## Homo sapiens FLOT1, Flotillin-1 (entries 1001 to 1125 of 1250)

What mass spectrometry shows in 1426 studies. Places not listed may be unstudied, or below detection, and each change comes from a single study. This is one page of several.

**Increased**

* chronic heat stress 39 °C for 4 days vs 37 °C, Hsp90α knockout, in human HEK293T cells: 1.6× (n=3)
* TSPAN3 overexpression vs CD63 overexpression, in extracellular vesicles from human HEK-293T cells: 1.6× (n=3)
* 14 days on 2D polystyrene vs day 0, in CD34-positive hematopoietic stem cells from mobilized peripheral blood of healthy donors, expanded in vitro: 1.5× (n=4)
* 14 days on 3D PDMS scaffolds vs day 0, in CD34-positive hematopoietic stem cells from mobilized peripheral blood of healthy donors, expanded in vitro: 1.6× (n=4)
* day 12 of hepatogenic differentiation vs day 0 undifferentiated, in human induced pluripotent stem cells undergoing hepatogenic differentiation: 1.9× (n=4)
* day 12 of HC3X differentiation vs day 0 undifferentiated, in human induced pluripotent stem cells undergoing hepatogenic differentiation: 1.9× (n=4)
* day 20 of HC3X differentiation vs day 0 undifferentiated, in human induced pluripotent stem cells undergoing hepatogenic differentiation: 2.2× (n=4)
* sodium butyrate (0.5 mM, 5 days) vs undifferentiated, in human HL-60 clone 15 cells: 1.9× (n=4)
* sodium butyrate plus IL-5 (5 days) vs undifferentiated, in human HL-60 clone 15 cells: 1.8× (n=4)
* day 7 vs day 0 of differentiation, in human imBMEP-A immortalized bone marrow erythroid progenitor cells: 4.3× (n=8)
* induced hepatocytes vs iPSCs, both control, in induced hepatocytes differentiated from human iPSCs in culture vs human induced pluripotent stem cells: 1.7× (n=5)
* Ngn2-induced neurons (18 days) vs hiPSCs, in human hiPSC-derived Ngn2-induced neurons vs human hiPSCs: 1.6× (n=2)
* day 2 vs day 0 of neuronal differentiation, in H9 human embryonic stem cells differentiating into induced neurons by NGN2 induction: 1.6× (n=2)
* day 4 vs day 0 of neuronal differentiation, in H9 human embryonic stem cells differentiating into induced neurons by NGN2 induction: 2× (n=2)
* day 6 vs day 0 of neuronal differentiation, in H9 human embryonic stem cells differentiating into induced neurons by NGN2 induction: 1.8× (n=2)
* day 8 vs day 0 of neuronal differentiation, in H9 human embryonic stem cells differentiating into induced neurons by NGN2 induction: 1.9× (n=2); this study has 2 more such comparisons
* 9 days of differentiation vs undifferentiated iPSCs, in human iPSC-derived NGN2-induced glial-free excitatory neurons (igNeurons) differentiated from iPSCs: 2.7× (n=3)
* day 40 neurons vs undifferentiated iPSCs, in human iPSC-derived NGN2-induced glial-free excitatory neurons (igNeurons) differentiated from iPSCs: 3.5× (n=3)
* day 14 of neuronal induction vs undifferentiated iPSCs, in human iPSC-derived cells carrying doxycycline-inducible NGN2, cultured feeder-free: 1.6× (n=3)
* aneurysm tissue without thrombus vs control aorta, in infrarenal abdominal aorta tissue from human adults: 2.4× (n=5)
* day 60 vs day 5 of maturation, wild type, in human iPSC-derived cardiomyocytes: 3.2× (n=3)
* day 60 vs day 5 of maturation, cTnC D65A mutant, in human iPSC-derived cardiomyocytes: 3× (n=3)
* day 17 of differentiation vs day 0, in human induced pluripotent stem cells differentiated into keratinocytes in culture: 1.8× (n=5)
* day 3 of neuronal differentiation vs undifferentiated iPSCs, in human KOLF2.1J iPSCs differentiated into neurons in culture: 2× (n=5)
* day 7 of neuronal differentiation vs undifferentiated iPSCs, in human KOLF2.1J iPSCs differentiated into neurons in culture: 3.3× (n=5)
* day 10 of neuronal differentiation vs undifferentiated iPSCs, in human KOLF2.1J iPSCs differentiated into neurons in culture: 2.5× (n=5)
* day 14 of neuronal differentiation vs undifferentiated iPSCs, in human KOLF2.1J iPSCs differentiated into neurons in culture: 2.7× (n=5); this study has 2 more such comparisons
* day 3 vs day 0 of doxycycline-induced NGN3 differentiation, in human NGN3-inducible iPSC-derived neurons (NGN3m line) differentiated in culture: 1.5× (n=3)
* day 5 vs day 0 of doxycycline-induced NGN3 differentiation, in human NGN3-inducible iPSC-derived neurons (NGN3m line) differentiated in culture: 2.9× (n=3)
* day 5 vs day 3 of doxycycline-induced NGN3 differentiation, in human NGN3-inducible iPSC-derived neurons (NGN3m line) differentiated in culture: 1.8× (n=3)
* day 7 of differentiation vs day 0 iPSCs, in human Ff-I01 iPSCs differentiated into hepatocyte-like cells in 2D culture: 1.5× (n=3)
* day 9 of differentiation vs day 0 iPSCs, in human Ff-I01 iPSCs differentiated into hepatocyte-like cells in 2D culture: 1.6× (n=3)
* day 11 of differentiation vs day 0 iPSCs, in human Ff-I01 iPSCs differentiated into hepatocyte-like cells in 2D culture: 1.8× (n=3)
* day 13 of differentiation vs day 0 iPSCs, in human Ff-I01 iPSCs differentiated into hepatocyte-like cells in 2D culture: 2× (n=3); this study has 2 more such comparisons
* activation for 18 h vs unstimulated, in human Jurkat T cells: 1.5× (n=3)
* PMA vs untreated, in SNORD127-inactivated cells, in human K562 cells with SNORD127 gene inactivated: 1.8× (n=3)
* PMA vs untreated, in SNORD98-inactivated cells, in human K562 cells with SNORD98 gene inactivated: 1.7× (n=4)
* PMA vs untreated, in SNORD91A-inactivated cells, in human K562 cells with SNORD91A gene inactivated: 1.7× (n=4)
* MYLIP knockdown vs non-targeting control, in lysosomes isolated by Lyso-IP from human K562 CRISPRi cells (total lysosomal extract): 1.7× (n=3)
* severe alcohol-related hepatitis vs alcohol-related cirrhosis, in RIPA-insoluble protein fraction of human liver tissue: 1.7× (n=11)
* apalutamide-resistant vs parental, in human LNCaP prostate cancer cells grown in 2D culture: 2.2× (n=3)
* LNCaP prostate cancer cells vs benign RWPE-1 cells, both in MEM, in human LNCaP prostate cancer cells vs human RWPE-1 benign prostate epithelial cells: 2.6× (n=3)
* day 15 of differentiation vs day 0, wild type, in human LUHMES cells differentiated towards neurons in culture: 3.6× (n=3)
* co-culture with neural progenitor cells vs spheroids alone, in human MCF-7 breast cancer cells FACS-sorted from 3D spheroids: 1.3× (n=4)
* long-term estrogen-deprived (LTED) vs parental, both serum-starved and unstimulated, in human MCF7 breast cancer cells: 4.3× (n=3)
* tamoxifen-resistant (TAMR) vs parental, both serum-starved and unstimulated, in human MCF7 breast cancer cells: 2.9× (n=3)
* long-term estrogen-deprived (LTED) cells in their own estrogen-free medium vs parental cells in normal medium, in human MCF7 breast cancer cells: 3.1× (n=3)
* tamoxifen-resistant (TAMR) cells with 4-hydroxytamoxifen vs parental cells in normal medium, in human MCF7 breast cancer cells: 3.1× (n=3)
* long-term estrogen deprivation vs parental regular medium, in human MCF7 breast cancer cells: 2.2× (n=3)
* cisplatin-resistant vs cisplatin-sensitive, in human MDA-MB-231 triple-negative breast cancer cells: 1.7× (n=3)
* palbociclib (7 days) vs DMSO, in serum-containing medium, in human MDA-MB-231 breast cancer cells: 1.4× (n=2)
* palbociclib (7 days) vs DMSO, in serum-free culture medium of human MDA-MB-231 breast cancer cells: 1.6× (n=3)
* MDA-MB-231 triple-negative breast cancer cells vs non-tumorigenic MCF-10A cells, in human MDA-MB-231 breast cancer cells vs human MCF-10A breast epithelial cells: 3.1× (n=9)
* TGFb1 (20 ng/ml, 5 h) vs untreated, both with SETDB1 knockdown, in conditioned medium of immortalized Duchenne muscular dystrophy human myotubes: 8.7× (n=3)
* ONECUT2 induction with doxycycline vs uninduced, in human NCI-H510 small cell lung cancer cells with doxycycline-inducible ONECUT2: 2.1× (n=4)
* neural progenitor cells vs pluripotent stem cells, in neural progenitor cells differentiated from human induced pluripotent stem cells vs human induced pluripotent stem cells: 4.6× (n=6)
* day 21 neural stem cells vs day 0 iPSCs, in 3D neural stem cell spheroids derived from human SBAD2 iPSCs by neural induction vs human SBAD2 induced pluripotent stem cells: 1.6× (n=5)
* day 120 vs day 40 in hSYN1::dTomato+ neurons, in hSYN1::dTomato-positive cells FACS-sorted from telencephalic organoids grown from human H9 dual reporter stem cells: 1.9× (n=3)
* DOT1L inhibitor plus EZH2 inhibitor vs DMSO, in human OCI-Ly8 diffuse large B cell lymphoma cells: 1.5× (n=4)
* RMC-7977 (168 h) vs DMSO, in human PANC-1 pancreatic cancer cells: 1.5× (n=3)
* pancreatic ductal adenocarcinoma vs normal, in formalin-fixed paraffin-embedded pancreas tissue from people: 2.2× (n=9)
* 5 uM brequinar (24 h) vs DMSO, in human PaTu-8902 pancreatic cancer cells: 1.3× (n=3)
* 500 nM brequinar (7 days) vs DMSO, in human PaTu-8902 pancreatic cancer cells: 1.5× (n=3)
* 5 uM brequinar (7 days) vs DMSO, in human PaTu-8902 pancreatic cancer cells: 1.7× (n=3)
* 5 uM brequinar (24 h) vs DMSO, in human PaTu-8988T pancreatic cancer cells: 1.6× (n=3)
* PC3 prostate cancer cells vs benign RWPE-1 cells, both in MEM, in human PC3 prostate cancer cells vs human RWPE-1 benign prostate epithelial cells: 2.3× (n=3)
* castration-resistant LNCaP-AI vs hormone-naive LNCaP tumours, in orthotopic tumours from human LNCaP prostate cancer cells grown in the prostate of male nude mice: 2.8× (n=3)
* ZNF217 knockout vs wild type, in human RC-K8 lymphoma cell clones: 1.5× (n=4)
* erythrocytes vs circulating reticulocytes, in human erythrocytes isolated from peripheral blood vs human circulating reticulocytes isolated from peripheral blood: 2.3× (n=4)
* day 8 vs day 0 of neuronal induction, 2D culture, in human ReNcell neural stem cells differentiated into neurons: 1.5× (n=2)
* day 18 vs day 0 of neuronal induction, 2D culture, in human ReNcell neural stem cells differentiated into neurons: 1.6× (n=2)
* day 8 vs day 0 of neuronal induction, 3D culture, in human ReNcell neural stem cells differentiated into neurons: 1.4× (n=2)
* day 18 vs day 0 of neuronal induction, 3D culture, in human ReNcell neural stem cells differentiated into neurons: 1.6× (n=2)
* retinoic acid (7 days) vs vehicle, in human SH-SY5Y neuroblastoma cells: 1.7× (n=3)
* retinoic acid in 10% FBS for 6 days vs undifferentiated, in human SH-SY5Y neuroblastoma cells: 2.8× (n=3)
* retinoic acid then retinoic acid plus TPA in 10% FBS for 6 days vs undifferentiated, in human SH-SY5Y neuroblastoma cells: 2.2× (n=3)
* retinoic acid in 3% FBS for 6 days vs undifferentiated, in human SH-SY5Y neuroblastoma cells: 1.8× (n=3)
* retinoic acid then retinoic acid plus TPA in 3% FBS for 6 days vs undifferentiated, in human SH-SY5Y neuroblastoma cells: 1.8× (n=3)
* 2 days after wounding vs 1 day after wounding, in full-thickness skin biopsies from leg wounds of healthy older adults: 1.9× (n=14)
* 7 days after wounding vs 1 day after wounding, in full-thickness skin biopsies from leg wounds of healthy older adults: 1.3× (n=14)
* periprosthetic joint infection vs non-infectious arthroplasty failure, in sonicate fluid from arthroplasty components removed at revision surgery from people: 3.1× (n=24)
* sham-irradiated cultures at 7 days vs 1 day, in 3D aggregates of human embryonic stem cell-derived cardiomyocytes (H9 line), 60 days old: 2.8× (n=5)
* DOT1L inhibitor plus EZH2 inhibitor vs DMSO, in human SU-DHL-6 diffuse large B cell lymphoma cells: 1.7× (n=4)
* FB23-2 (8 µM, 24 h) vs DMSO, in patient-derived SU-DIPGXIII diffuse midline glioma cells: 5.5× (n=3)
* oxaliplatin vs untreated, both with OGT knockdown, in human SW620 colorectal cancer cells: 2.7× (n=3)
* PMA-differentiated M0 macrophages vs undifferentiated THP-1 monocytes, in PMA-differentiated human THP-1 macrophages vs human THP-1 cells: 3.5× (n=3)
* 2% DMSO vs N2B27 medium without DMSO, in human naive pluripotent stem cells differentiated in 2D culture toward trophectoderm: 1.7×
* DON plus prostratin vs untreated, in human U1 promonocytic cells latently infected with HIV-1: 1.4× (n=3)
* temozolomide for 6 days vs untreated, in human U251 glioblastoma cells under continuous temozolomide treatment: 1.9× (n=5)
* temozolomide for 10 days vs untreated, in human U251 glioblastoma cells under continuous temozolomide treatment: 1.9× (n=5)
* temozolomide for 13 days vs untreated, in human U251 glioblastoma cells under continuous temozolomide treatment: 1.5× (n=5)
* H2O2 (20 min) vs untreated, in chromatin fraction of human U2OS cells: 1.5× (n=4)
* H2O2 (60 min) vs untreated, in chromatin fraction of human U2OS cells: 1.5× (n=4)
* DON plus prostratin vs untreated, in human U937 promonocytic cells: 1.3× (n=3)
* CKD stage 5 vs healthy controls, in urine of adult people: 9.6× (n=6)
* CKD stage 5 vs CKD stage 1, in urine of adult people: 3.7× (n=9)
* reconditioning with whole blood vs decellularized, in tissue-engineered human veins: 4.2× (n=15)
* aging vs control, in human WI-38 fibroblast cells: 2.2×

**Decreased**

* dBET6-resistant vs parental, in human A1847 ovarian cancer cells: 1.5× (n=4)
* thalidomide-degrader-resistant vs parental, in human A1847 ovarian cancer cells: 1.5× (n=4)
* CR-1-31-B (10 nM, 36 h) vs DMSO, in human A375 melanoma cells: 1.7× (n=4)
* CR-1-31-B (10 nM, 36 h) vs DMSO, in BRAF-inhibitor-resistant human A375R melanoma cells selected with PLX4032: 1.7× (n=4)
* EBV infection (2 days) vs uninfected, in primary B cells isolated from human peripheral blood and cultured: 1.5× (n=3)
* EBV infection (4 days) vs uninfected, in primary B cells isolated from human peripheral blood and cultured: 1.4× (n=3)
* EBV infection (14 days) vs uninfected, in primary B cells isolated from human peripheral blood and cultured: 1.4× (n=3)
* EBV infection (28 days) vs uninfected, in primary B cells isolated from human peripheral blood and cultured: 1.5× (n=3)
* bone marrow (immature) reticulocytes vs circulating reticulocytes, in human bone marrow reticulocytes vs human circulating reticulocytes isolated from peripheral blood: 1.9× (n=4)
* triple-negative breast tumor vs matched adjacent non-tumor tissue, in surgically resected breast tissue from patients with triple-negative breast cancer: 1.7× (n=9)
* STBD1 siRNA knockdown vs control siRNA, in human clear cell renal cell carcinoma (ccRCC) cell line cells: 1.5× (n=3)
* day 43 vs day 0 of differentiation, in human cerebral organoids derived from stem cells: 1.6× (n=4)
* colon tumour vs non-tumour mucosa, in extracellular vesicles isolated from the interstitium of human colon tissue: 1.6× (n=10)
* neurons vs neural progenitor cells, in cortical neurons differentiated from human induced pluripotent stem cells vs neural progenitor cells differentiated from human induced pluripotent stem cells: 2.2× (n=6)
* covalent PIN1 inhibitor CL41 vs DMSO, in cultured human cells: 1.3× (n=2)
* covalent PIN1 inhibitor CL71 vs DMSO, in cultured human cells: 1.3× (n=2)
* 60 days of differentiation vs undifferentiated stem cells, in human neocortex-derived neuroepithelial stem cell cultures: 2.6× (n=3)
* 90 days of differentiation vs undifferentiated stem cells, in human neocortex-derived neuroepithelial stem cell cultures: 1.8× (n=3)
* 120 days of differentiation vs undifferentiated stem cells, in human neocortex-derived neuroepithelial stem cell cultures: 1.7× (n=2)
* invasive carcinoma vs FOXJ1-negative epithelium, in laser-microdissected epithelial cells from human fallopian tube lesions and high-grade serous carcinoma: 2.1× (n=6)
* CB039 (24 h) vs DMSO, in human HCT-116 colon cancer cells: 1.7× (n=4)
* indisulam (24 h) vs DMSO, in human HCT116 cells: 1.7× (n=6)
* FBXO31 D334N vs wild-type FBXO31, both induced with Shield-1 for 12 h, in FBXO31-knockout human HEK293T cells carrying Shield-1-inducible DD-FLAG-FBXO31: 2.1× (n=3)
* miR-34a vs negative control siRNA, in human HEK293T cells: 1.4× (n=5)
* abasic-modified miR-34a vs negative control siRNA, in human HEK293T cells: 1.4× (n=5)
* LYSET knockout vs wild type, in lysosomes purified from human HEK293T cells: 2.2× (n=3)
* HNF4A DNA-binding domain deletion vs wild type, at day 16, in immature hepatocytes (day 16 of differentiation) derived from human embryonic stem cells: 1.8× (n=4)